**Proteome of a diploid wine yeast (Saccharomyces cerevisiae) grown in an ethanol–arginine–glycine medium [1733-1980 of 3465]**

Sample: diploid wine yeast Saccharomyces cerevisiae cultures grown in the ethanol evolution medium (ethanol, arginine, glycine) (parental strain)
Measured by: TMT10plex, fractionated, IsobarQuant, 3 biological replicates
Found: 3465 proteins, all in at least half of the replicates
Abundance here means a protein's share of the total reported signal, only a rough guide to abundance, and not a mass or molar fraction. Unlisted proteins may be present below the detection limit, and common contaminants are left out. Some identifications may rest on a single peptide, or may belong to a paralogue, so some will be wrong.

| rank | symbol | description | abundance (ppm) |
| --- | --- | --- | --- |
| 1733 | PNO1 | Pre-rRNA-processing protein PNO1 | 120 |
| 1734 | DAL82 | Protein DAL82 | 120 |
| 1735 | HCH1 | Hsp90 co-chaperone HCH1 | 110 |
| 1736 | DPH2 | 2-(3-amino-3-carboxypropyl)histidine synthase subunit 2 | 110 |
| 1737 | PMT1 | Dolichyl-phosphate-mannose--protein mannosyltransferase 1 | 110 |
| 1738 | HMT1 | Protein arginine N-methyltransferase 1 | 110 |
| 1739 | RMI1 | RecQ-mediated genome instability protein 1 | 110 |
| 1740 | TDA11 | Topoisomerase I damage affected protein 11 | 110 |
| 1741 | RAD52 | DNA repair and recombination protein RAD52 | 110 |
| 1742 | HCA4 | ATP-dependent RNA helicase HCA4 | 110 |
| 1743 | TUB3 | Tubulin alpha-3 chain | 110 |
| 1744 | SNU13 | 13 kDa ribonucleoprotein-associated protein | 110 |
| 1745 | ERG3 | Delta(7)-sterol 5(6)-desaturase ERG3 | 110 |
| 1746 | SBH1 | Protein transport protein SBH1 | 110 |
| 1747 | YDR115W | Large ribosomal subunit protein bL34m | 110 |
| 1748 | RAD2 | DNA repair protein RAD2 | 110 |
| 1749 | YDL085C-A | SERF-like protein YDL085C-A | 110 |
| 1750 | NCA2 | Nuclear control of ATPase protein 2 | 110 |
| 1751 | YPK1 | Serine/threonine-protein kinase YPK1 | 110 |
| 1752 | UBC7 | Ubiquitin-conjugating enzyme E2 7 | 110 |
| 1753 | SDH7 | Succinate dehydrogenase assembly factor 3, mitochondrial | 110 |
| 1754 | TRX3 | Thioredoxin-3, mitochondrial | 110 |
| 1755 | SUA5 | Threonylcarbamoyl-AMP synthase | 110 |
| 1756 | RSM22 | Ribosome assembly protein RSM22, mitochondrial | 110 |
| 1757 | SNX4 | Sorting nexin-4 | 110 |
| 1758 | ECM1 | Shuttling pre-60S factor ECM1 | 110 |
| 1759 | GRE2 | NADPH-dependent methylglyoxal reductase GRE2 | 110 |
| 1760 | URA7 | CTP synthase 1 | 110 |
| 1761 | SAC1 | Phosphatidylinositol-3-phosphatase SAC1 | 110 |
| 1762 | RPS21A | Small ribosomal subunit protein eS21A | 110 |
| 1763 | ATG11 | Autophagy-related protein 11 | 110 |
| 1764 | INP52 | Polyphosphatidylinositol phosphatase INP52 | 110 |
| 1765 | RPC37 | DNA-directed RNA polymerase III subunit RPC5 | 110 |
| 1766 | RPL7B | Large ribosomal subunit protein uL30B | 110 |
| 1767 | PRE6 | Proteasome subunit alpha type-4 | 110 |
| 1768 | NMA111 | Pro-apoptotic serine protease NMA111 | 110 |
| 1769 | TAN1 | tRNA acetyltransferase TAN1 | 110 |
| 1770 | MNN9 | Mannan polymerase complexes subunit MNN9 | 110 |
| 1771 | YPR089W | Dilute domain-containing protein YPR089W | 110 |
| 1772 | RPC31 | DNA-directed RNA polymerase III subunit RPC7 | 110 |
| 1773 | ECM29 | Proteasome component ECM29 | 110 |
| 1774 | CSN12 | Cop9 signalosome complex subunit 12 | 110 |
| 1775 | WBP1 | Dolichyl-diphosphooligosaccharide--protein glycosyltransferase subunit WBP1 | 110 |
| 1776 | CCL1 | Cyclin CCL1 | 110 |
| 1777 | ACP1 | Acyl carrier protein, mitochondrial | 110 |
| 1778 | HPT1 | Hypoxanthine-guanine phosphoribosyltransferase | 110 |
| 1779 | CLD1 | Cardiolipin-specific deacylase 1, mitochondrial | 110 |
| 1780 | LIP2 | Octanoyltransferase, mitochondrial | 110 |
| 1781 | SAP30 | Transcriptional regulatory protein SAP30 | 110 |
| 1782 | NOC3 | Nucleolar complex-associated protein 3 | 110 |
| 1783 | RBG2 | Ribosome-interacting GTPase 2 | 110 |
| 1784 | SXM1 | Importin beta SMX1 | 110 |
| 1785 | ERG27 | 3-keto-steroid reductase ERG27 | 110 |
| 1786 | LAM4 | Membrane-anchored lipid-binding protein LAM4 | 110 |
| 1787 | RPL8A | Large ribosomal subunit protein eL8A | 110 |
| 1788 | MRP17 | Small ribosomal subunit protein bS6m | 110 |
| 1789 | GSY2 | Glycogen [starch] synthase isoform 2 | 110 |
| 1790 | GET2 | Golgi to ER traffic protein 2 | 110 |
| 1791 | ENA1 | Sodium/potassium exporting P-type ATPase 1 | 110 |
| 1792 | LSM1 | LSM1-LSM7 complex subunit LSM1 | 110 |
| 1793 | XBP1 | Transcriptional repressor XBP1 | 110 |
| 1794 | VPS13 | Intermembrane lipid transfer protein VPS13 | 110 |
| 1795 | VAR1 | Small ribosomal subunit protein uS3m | 110 |
| 1796 | SSF1 | Ribosome biogenesis protein SSF1 | 110 |
| 1797 | NAB2 | Nuclear polyadenylated RNA-binding protein NAB2 | 110 |
| 1798 | YHI9 | Uncharacterized isomerase YHI9 | 110 |
| 1799 | YME1 | Mitochondrial inner membrane i-AAA protease supercomplex subunit YME1 | 110 |
| 1800 | REI1 | Cytoplasmic 60S subunit biogenesis factor REI1 | 110 |
| 1801 | MCM5 | Minichromosome maintenance protein 5 | 110 |
| 1802 | OST3 | Dolichyl-diphosphooligosaccharide--protein glycosyltransferase subunit 3 | 110 |
| 1803 | PMD1 | Negative regulator of sporulation PMD1 | 110 |
| 1804 | TRP4 | Anthranilate phosphoribosyltransferase | 110 |
| 1805 | GTB1 | Glucosidase 2 subunit beta | 110 |
| 1806 | KAP95 | Importin subunit beta-1 | 110 |
| 1807 | MET12 | Methylenetetrahydrofolate reductase 1 | 110 |
| 1808 | SAC7 | GTPase-activating protein SAC7 | 110 |
| 1809 | TED1 | Protein TED1 | 110 |
| 1810 | BNA5 | Kynureninase | 110 |
| 1811 | ERG4 | Delta(24(24(1)))-sterol reductase ERG4 | 110 |
| 1812 | YLR278C | Uncharacterized transcriptional regulatory protein YLR278C | 110 |
| 1813 | GRS2 | Glycine--tRNA ligase 2 | 110 |
| 1814 | DNF3 | Probable phospholipid-transporting ATPase DNF3 | 110 |
| 1815 | MRD1 | Multiple RNA-binding domain-containing protein 1 | 110 |
| 1816 | OST1 | Dolichyl-diphosphooligosaccharide--protein glycosyltransferase subunit 1 | 110 |
| 1817 | TWF1 | Twinfilin-1 | 110 |
| 1818 | NUS1 | Dehydrodolichyl diphosphate synthase complex subunit NUS1 | 110 |
| 1819 | RTT106 | Histone chaperone RTT106 | 110 |
| 1820 | STR2 | Cystathionine gamma-synthase | 110 |
| 1821 | ATX1 | Copper chaperone ATX1 | 110 |
| 1822 | SRC1 | Inner nuclear membrane protein SRC1 | 100 |
| 1823 | STP3 | Zinc finger protein STP3 | 100 |
| 1824 | NAM7 | ATP-dependent helicase NAM7 | 100 |
| 1825 | RAD4 | DNA repair protein RAD4 | 100 |
| 1826 | TES1 | Peroxisomal acyl-coenzyme A thioester hydrolase 1 | 100 |
| 1827 | AFG3 | Mitochondrial inner membrane m-AAA protease component YTA10 | 100 |
| 1828 | SAK1 | SNF1-activating kinase 1 | 100 |
| 1829 | UTP18 | U3 small nucleolar RNA-associated protein 18 | 100 |
| 1830 | YPL247C | WD repeat-containing protein YPL247C | 100 |
| 1831 | SEC1 | Protein transport protein SEC1 | 100 |
| 1832 | MRH1 | Protein MRH1 | 100 |
| 1833 | YIR035C | Uncharacterized oxidoreductase YIR035C | 100 |
| 1834 | STE23 | A-factor-processing enzyme | 100 |
| 1835 | MRC1 | Mediator of replication checkpoint protein 1 | 100 |
| 1836 | REP1 | Partitioning protein REP1 | 100 |
| 1837 | APL1 | AP-2 complex subunit beta | 100 |
| 1838 | RPS0A | Small ribosomal subunit protein uS2A | 100 |
| 1839 | ZRG17 | Protein ZRG17 | 100 |
| 1840 | YMR1 | Phosphoinositide 3-phosphatase | 100 |
| 1841 | NUP120 | Nucleoporin NUP120 | 100 |
| 1842 | FDH1 | Formate dehydrogenase 1 | 100 |
| 1843 | YJL107C | Uncharacterized protein YJL107C | 100 |
| 1844 | SUC2 | Invertase 2 | 100 |
| 1845 | CDS1 | Phosphatidate cytidylyltransferase | 100 |
| 1846 | CWH41 | Mannosyl-oligosaccharide glucosidase | 100 |
| 1847 | SYT1 | Arf guanine nucleotide exchange factor SYT1 | 100 |
| 1848 | VID28 | GID complex subunit 5 | 100 |
| 1849 | DSK2 | Ubiquitin domain-containing protein DSK2 | 100 |
| 1850 | DUO1 | DASH complex subunit DUO1 | 100 |
| 1851 | VAM7 | Vacuolar morphogenesis protein 7 | 100 |
| 1852 | HRI1 | Protein HRI1 | 100 |
| 1853 | PFF1 | Vacuolar membrane protease | 100 |
| 1854 | DUT1 | Deoxyuridine 5'-triphosphate nucleotidohydrolase | 100 |
| 1855 | RCO1 | Transcriptional regulatory protein RCO1 | 100 |
| 1856 | TAF6 | SAGA complex/transcription factor TFIID complex subunit TAF6 | 100 |
| 1857 | FIP1 | Pre-mRNA polyadenylation factor FIP1 | 100 |
| 1858 | YPD1 | Phosphorelay intermediate protein YPD1 | 100 |
| 1859 | SCO2 | Protein SCO2, mitochondrial | 100 |
| 1860 | PUF4 | Pumilio homology domain family member 4 | 100 |
| 1861 | NAT2 | Putative N-terminal acetyltransferase 2 | 100 |
| 1862 | NUP170 | Nucleoporin NUP170 | 100 |
| 1863 | NIF3 | NGG1-interacting factor 3 | 99 |
| 1864 | YOR289W | Uncharacterized protein YOR289W | 99 |
| 1865 | EPS1 | ER-retained PMA1-suppressing protein 1 | 99 |
| 1866 | PAN5 | 2-dehydropantoate 2-reductase | 99 |
| 1867 | OKP1 | Inner kinetochore subunit OKP1 | 99 |
| 1868 | ATG16 | Autophagy protein 16 | 98 |
| 1869 | SRX1 | Sulfiredoxin | 98 |
| 1870 | COQ6 | Ubiquinone biosynthesis monooxygenase COQ6, mitochondrial | 98 |
| 1871 | YGR210C | Uncharacterized GTP-binding protein YGR210C | 98 |
| 1872 | ERJ5 | ER-localized J domain-containing protein 5 | 98 |
| 1873 | VSB1 | Vacuolar basic amino acid transporter VSB1 | 98 |
| 1874 | EMP24 | Endosomal protein P24B | 98 |
| 1875 | CAB4 | Phosphopantetheine adenylyltransferase | 97 |
| 1876 | VPS64 | Vacuolar protein sorting-associated protein 64 | 97 |
| 1877 | UBP15 | Ubiquitin carboxyl-terminal hydrolase 15 | 97 |
| 1878 | TFC4 | Transcription factor tau 131 kDa subunit | 96 |
| 1879 | YMR209C | Uncharacterized protein YMR209C | 96 |
| 1880 | TIM13 | Mitochondrial import inner membrane translocase subunit TIM13 | 96 |
| 1881 | YLR287C | Uncharacterized protein YLR287C | 96 |
| 1882 | FMP40 | Protein adenylyltransferase SelO, mitochondrial | 96 |
| 1883 | CUS1 | Cold sensitive U2 snRNA suppressor 1 | 96 |
| 1884 | BI3 | Cytochrome b mRNA maturase bI3 | 96 |
| 1885 | SWS2 | Small ribosomal subunit protein uS13m | 96 |
| 1886 | SEC13 | Protein transport protein SEC13 | 96 |
| 1887 | HEM12 | Uroporphyrinogen decarboxylase | 96 |
| 1888 | MAM33 | Mitochondrial acidic protein MAM33 | 96 |
| 1889 | TCD2 | tRNA threonylcarbamoyladenosine dehydratase 2 | 95 |
| 1890 | APL4 | AP-1 complex subunit gamma-1 | 95 |
| 1891 | PIN4 | RNA-binding protein PIN4 | 95 |
| 1892 | MOT2 | General negative regulator of transcription subunit 4 | 95 |
| 1893 | STB1 | Protein STB1 | 94 |
| 1894 | VAC14 | Vacuole morphology and inheritance protein 14 | 94 |
| 1895 | SMC2 | Structural maintenance of chromosomes protein 2 | 94 |
| 1896 | UTP4 | U3 small nucleolar RNA-associated protein 4 | 94 |
| 1897 | UTP6 | U3 small nucleolar RNA-associated protein 6 | 94 |
| 1898 | IML1 | Vacuolar membrane-associated protein IML1 | 94 |
| 1899 | MRX10 | MIOREX complex component 10 | 94 |
| 1900 | KCS1 | Inositol hexakisphosphate kinase 1 | 94 |
| 1901 | TRP1 | N-(5'-phosphoribosyl)anthranilate isomerase | 93 |
| 1902 | REF2 | RNA end formation protein 2 | 93 |
| 1903 | YIL077C | PUP1 protein homolog | 93 |
| 1904 | SSK2 | MAP kinase kinase kinase SSK2 | 93 |
| 1905 | CCT3 | T-complex protein 1 subunit gamma | 93 |
| 1906 | NOG2 | Nucleolar GTP-binding protein 2 | 93 |
| 1907 | YNR034W-A | Uncharacterized protein YNR034W-A | 93 |
| 1908 | SBE22 | Protein SBE22 | 92 |
| 1909 | IGO1 | mRNA stability protein IGO1 | 92 |
| 1910 | EGH1 | Ergosteryl-beta-glucosidase | 92 |
| 1911 | SKY1 | Serine/threonine-protein kinase SKY1 | 92 |
| 1912 | PPZ2 | Serine/threonine-protein phosphatase PP-Z2 | 92 |
| 1913 | CTS1 | Endochitinase | 92 |
| 1914 | ANP1 | Mannan polymerase II complex ANP1 subunit | 92 |
| 1915 | TIR1 | Cold shock-induced protein TIR1 | 92 |
| 1916 | KAP120 | Importin beta-like protein KAP120 | 92 |
| 1917 | MRPL33 | Large ribosomal subunit protein uL30m | 92 |
| 1918 | PDR17 | Phosphatidylinositol transfer protein PDR17 | 92 |
| 1919 | YPL225W | Protein PBDC1 homolog | 92 |
| 1920 | RAT1 | 5'-3' exoribonuclease 2 | 92 |
| 1921 | MRX12 | MIOREX complex component 12 | 92 |
| 1922 | PUS7 | Multisubstrate pseudouridine synthase 7 | 92 |
| 1923 | SUM1 | Suppressor of mar1-1 protein | 92 |
| 1924 | IMG1 | Large ribosomal subunit protein bL19m | 91 |
| 1925 | MRX3 | MIOREX complex component 3 | 91 |
| 1926 | YOR022C | Probable phospholipase YOR022C, mitochondrial | 91 |
| 1927 | YNL195C | Uncharacterized protein YNL195C | 91 |
| 1928 | APT1 | Adenine phosphoribosyltransferase 1 | 91 |
| 1929 | SMY1 | Kinesin-related protein SMY1 | 91 |
| 1930 | OSH6 | Oxysterol-binding protein homolog 6 | 91 |
| 1931 | RQC1 | Ribosome quality control complex subunit 1 | 91 |
| 1932 | MPP6 | M-phase phosphoprotein 6 homolog | 91 |
| 1933 | DUN1 | DNA damage response protein kinase DUN1 | 91 |
| 1934 | MNR2 | Manganese resistance protein MNR2 | 91 |
| 1935 | RTS3 | Protein phosphatase type 2A regulatory subunit RTS3 | 91 |
| 1936 | SAM4 | Homocysteine S-methyltransferase 2 | 90 |
| 1937 | GCD6 | Translation initiation factor eIF2B subunit epsilon | 90 |
| 1938 | COQ2 | 4-hydroxybenzoate polyprenyltransferase, mitochondrial | 90 |
| 1939 | RGA1 | Rho-type GTPase-activating protein 1 | 90 |
| 1940 | ACB1 | Acyl-CoA-binding protein | 90 |
| 1941 | YGL242C | Ankyrin repeat-containing protein YGL242C | 90 |
| 1942 | CDC25 | Cell division control protein 25 | 90 |
| 1943 | FMT1 | Methionyl-tRNA formyltransferase, mitochondrial | 90 |
| 1944 | USV1 | Nutrient and stress factor 1 | 90 |
| 1945 | RBK1 | Ribokinase | 90 |
| 1946 | SRB2 | Mediator of RNA polymerase II transcription subunit 20 | 90 |
| 1947 | ROD1 | Protein ROD1 | 90 |
| 1948 | CBF2 | Centromere DNA-binding protein complex CBF3 subunit A | 90 |
| 1949 | RCL1 | rRNA processing protein RCL1 | 89 |
| 1950 | TOF1 | Topoisomerase 1-associated factor 1 | 89 |
| 1951 | SOF1 | Protein SOF1 | 89 |
| 1952 | YJL045W | Succinate dehydrogenase [ubiquinone] flavoprotein subunit 2, mitochondrial | 89 |
| 1953 | YMR310C | Putative methyltransferase YMR310C | 89 |
| 1954 | RIM2 | Mitochondrial pyrimidine nucleotide transporter RIM2 | 89 |
| 1955 | SFB2 | SED5-binding protein 2 | 89 |
| 1956 | SER3 | D-3-phosphoglycerate dehydrogenase 1 | 89 |
| 1957 | AAD16 | Putative aryl-alcohol dehydrogenase AAD16 | 89 |
| 1958 | TIF6 | Eukaryotic translation initiation factor 6 | 89 |
| 1959 | SAM37 | Sorting assembly machinery 37 kDa subunit | 89 |
| 1960 | AGC1 | Mitochondrial aspartate-glutamate transporter AGC1 | 89 |
| 1961 | HAA1 | Transcriptional activator HAA1 | 89 |
| 1962 | SWC5 | SWR1-complex protein 5 | 89 |
| 1963 | TRM8 | tRNA (guanine-N(7)-)-methyltransferase | 89 |
| 1964 | NUP192 | Nucleoporin NUP192 | 89 |
| 1965 | RPL29 | Large ribosomal subunit protein eL29 | 89 |
| 1966 | CBK1 | Serine/threonine-protein kinase CBK1 | 88 |
| 1967 | LRS4 | Monopolin complex subunit LRS4 | 88 |
| 1968 | CKB1 | Casein kinase II subunit beta | 88 |
| 1969 | SHY1 | Cytochrome oxidase assembly protein SHY1 | 88 |
| 1970 | TAM41 | Phosphatidate cytidylyltransferase, mitochondrial | 87 |
| 1971 | MRPL22 | Large ribosomal subunit protein uL22m | 87 |
| 1972 | HER2 | Glutamyl-tRNA(Gln) amidotransferase subunit A, mitochondrial | 87 |
| 1973 | SMC4 | Structural maintenance of chromosomes protein 4 | 87 |
| 1974 | RRP36 | rRNA biogenesis protein RRP36 | 87 |
| 1975 | CYR1 | Adenylate cyclase | 87 |
| 1976 | YBR071W | Uncharacterized protein YBR071W | 87 |
| 1977 | STL1 | Sugar transporter STL1 | 87 |
| 1978 | LNP1 | Endoplasmic reticulum junction formation protein lunapark | 87 |
| 1979 | RLP7 | Ribosome biogenesis protein RLP7 | 87 |
| 1980 | YPL150W | Putative serine/threonine-protein kinase YPL150W | 87 |